Title: Metabolites identified in tomato (Solanum lycopersicum) fruit skin by positive-mode LC-MS/MS

The skin of tomato fruits from plants with or without fungal endophyte inoculation was extracted and analysed by liquid chromatography with tandem mass spectrometry in positive ionization mode. Compounds were named by matching fragment spectra to reference libraries. Fungal endophytes colonize plant tissues internally without causing disease.

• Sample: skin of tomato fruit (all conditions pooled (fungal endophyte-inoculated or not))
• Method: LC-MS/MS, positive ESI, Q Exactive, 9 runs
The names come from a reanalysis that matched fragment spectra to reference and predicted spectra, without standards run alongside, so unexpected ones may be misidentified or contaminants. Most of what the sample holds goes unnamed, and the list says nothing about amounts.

name,runs_found_in
Feruloyltyramine,9/9
Phosphocholine,9/9
Caffeoylputrescine,8/9
Citric acid,8/9
Feruloylputrescine,8/9
Pantothenic acid,8/9
AMP,7/9
Asp-Phe,7/9
N-Feruloyl-3-methoxytyramine,7/9
Sinapic acid,7/9
Thr-Phe,7/9
Val-Tyr,7/9
gamma-Glutamylglutamic acid,6/9
Glutamine,6/9
Guanine,6/9
Spermidine,6/9
Uracil,6/9
Tetrahydroharman-3-carboxylic acid,5/9
Glycerophosphocholine,4/9
Jasmonic acid,4/9
Lumichrome,4/9
Methionine,4/9
Nicotinamide,4/9
5'-Deoxy-5'-(methylsulfinyl)adenosine,3/9
Cysteinylglycine,3/9
S-Adenosylmethionine,3/9
Trp-Gly,3/9
Val-Trp,3/9
Valylproline,3/9
Feruloylagmatine,2/9
Glu-Tyr,2/9
N6-Succinyladenosine,2/9
N6-Threonylcarbamoyladenosine,2/9
Trp-Phe,2/9
Tryptophan,2/9

Phenolamides such as feruloyltyramine, caffeoylputrescine and feruloylputrescine recur, alongside several short dipeptides that likely reflect protein turnover. Jasmonic acid, a hormone central to wound and defence signalling, was also matched.